== COMPASS component SWD2 (SWD2) in Saccharomyces cerevisiae ==

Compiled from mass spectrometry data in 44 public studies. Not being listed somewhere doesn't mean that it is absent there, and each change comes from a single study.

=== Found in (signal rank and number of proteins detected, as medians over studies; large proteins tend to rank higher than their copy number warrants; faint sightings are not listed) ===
* cultured cells; #1700 of 3700 (41 studies, middle half 1400 to 2100)

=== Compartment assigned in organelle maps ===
* nucleus; yeast cells

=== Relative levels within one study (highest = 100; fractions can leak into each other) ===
* fractions of cultured cells: 78,000 g pellet 100, 1,000 g pellet 63, 3,000 g pellet 61, 24,000 g pellet 61, down to cytosol 48

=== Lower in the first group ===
* whole-cell homogenate of Saccharomyces cerevisiae (strain SSY122) cells grown in SCD medium | 8 mM DTT (2 h) vs untreated | 1.5× (n=3)

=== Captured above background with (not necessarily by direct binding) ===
* pull-downs from Saccharomyces cerevisiae cell lysates | microcystin-LR beads (rapamycin-treated cells) vs empty beads | 2.8× (n=3)
* pull-downs from Saccharomyces cerevisiae cell lysates | microcystin-LR beads (exponentially growing cells) vs empty beads | 3.3× (n=3)
* streptavidin pull-downs of desthiobiotin-labeled proteins from Saccharomyces cerevisiae cells | DestniID-Odc1 proximity labeling vs empty-vector control | quantified only in DestniID-Odc1 (n=3)
* pull-downs with peptide-coupled SulfoLink beads from cytosolic fractions of Saccharomyces cerevisiae grown on glycerol medium | Tom6 wild-type trap-peptide pull-down vs cysteine-blocked control beads | quantified only in Tom6 wt peptide (n=3)
* pull-downs with peptide-coupled SulfoLink beads from cytosolic fractions of Saccharomyces cerevisiae grown on glycerol medium | Tom6 Pfa trap-peptide pull-down vs cysteine-blocked control beads | quantified only in Tom6 Pfa peptide (n=3)